== IDH2, Isocitrate dehydrogenase [NADP], mitochondrial, Sus scrofa [P33198] ==

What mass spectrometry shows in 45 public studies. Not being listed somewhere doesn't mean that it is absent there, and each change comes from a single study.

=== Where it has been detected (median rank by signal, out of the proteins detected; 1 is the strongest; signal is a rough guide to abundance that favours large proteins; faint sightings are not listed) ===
  right ventricle	no. 10 of 5000 (1 study)
  left ventricle	no. 13 of 5000 (1 study)
  left atrium	no. 21 of 5200 (1 study)
  right atrium	no. 26 of 5200 (1 study)
  heart left ventricle	no. 18 of 2400 (2 studies, 14 to 22)
  kidney	no. 42 of 3300 (1 study)
  heart	no. 41 of 2400 (1 study)
  heart	no. 37 of 1400 (1 study)
  granulosa cells	no. 62 of 3700 (2 studies, 49 to 76)
  vocal fold	no. 42 of 1600 (1 study)
  longissimus dorsi muscle	no. 79 of 5100 (1 study)
  lung	no. 100 of 4200 (2 studies, 91 to 120)
  skeletal muscle	no. 70 of 1900 (2 studies, 66 to 74)
  cerebral cortex	no. 110 of 4600 (1 study)
  anterior pituitary cells	no. 150 of 6400 (1 study)
  glomerulus	no. 68 of 1400 (1 study)
  caudate nucleus	no. 140 of 5100 (1 study)
  endometrium	no. 150 of 5100 (1 study)
  lung	no. 160 of 4600 (1 study)
  jejunum (Sus scrofa domesticus with Porcine epidemic diarrhea virus)	no. 84 of 1300 (1 study)
  lung lower lobe	no. 140 of 3200 (1 study)
  jejunum	no. 91 of 1300 (1 study)
  lung upper lobe	no. 140 of 2900 (1 study)
  pancreatic ductal organoids	no. 260 of 8300 (1 study)
  pancreas	no. 240 of 6500 (2 studies, 160 to 330)
  stomach fundus	no. 150 of 2400 (1 study)
  pituitary gland	no. 250 of 6400 (1 study)
  ileum	no. 180 of 3300 (1 study)
  jejunum	no. 190 of 3500 (1 study)
  peripheral blood mononuclear cells	no. 170 of 2800 (1 study)
  liver	no. 200 of 3700 (2 studies, 150 to 250)
  airway leukocytes	no. 170 of 2400 (1 study)
  distal colon	no. 220 of 3200 (1 study)
  IPEC-J2 cells	no. 190 of 2000 (1 study)
  small intestine submucosa	no. 150 of 1300 (1 study)
  IPEC-J2 cells (Sus scrofa with Salmonella enterica)	no. 190 of 2100 (1 study)
  Sertoli cells	no. 38 of 59 (1 study)
  fermented sausage (Sus scrofa with Lactococcus lactis)	no. 240 of 1900 (1 study)
  duodenum	no. 370 of 3500 (1 study)
  proximal colon	no. 400 of 3500 (1 study)
  cecum	no. 420 of 3500 (1 study)
  stomach pylorus	no. 400 of 3000 (1 study)
  bladder urothelium	no. 190 of 490 (1 study)
  retina	no. 260 of 630 (2 studies, 200 to 320)
  artery	no. 540 of 2100 (1 study)
  sperm	no. 460 of 1500 (2 studies, 410 to 520)
  sperm	no. 510 of 1700 (1 study)
  skeletal muscle	no. 370 of 780 (1 study)
  breast	no. 750 of 2200 (1 study)
  oocytes	no. 720 of 1700 (1 study)

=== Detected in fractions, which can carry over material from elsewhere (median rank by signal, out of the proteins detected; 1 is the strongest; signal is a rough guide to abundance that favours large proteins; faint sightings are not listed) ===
  gastric parietal cells, stimulation-associated vesicles	no. 94 of 2400 (1 study)
  stomach, extracellular matrix	no. 52 of 560 (1 study)
  liver, microsomes	no. 110 of 1600 (1 study)
  gastric parietal cells, tubulovesicles	no. 150 of 2400 (1 study)
  stomach, decellularized extracellular matrix	no. 61 of 310 (1 study)
  kidney, cytosol	no. 170 of 1600 (1 study)
  liver, cytosol	no. 200 of 1300 (1 study)
  liver, microsomes	no. 390 of 1800 (1 study)
  artery, decellularized extracellular matrix	no. 460 of 2400 (1 study)

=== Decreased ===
  240 days vs 60 days of age, in backfat of Ningxiang barrow pigs: 1.4× (n=3)
  360 days vs 60 days of age, in backfat of Ningxiang barrow pigs: 1.4× (n=3)
  6 months vs 0 months old, small-body Lijiang pigs, in longissimus dorsi muscle of small-body Lijiang pigs: 1.7× (n=3)
  Duchenne muscular dystrophy model (DMD exon 52 deletion) vs wild type, in skeletal muscle (tibialis cranialis) of 3.5-month-old pigs: 1.7× (n=3)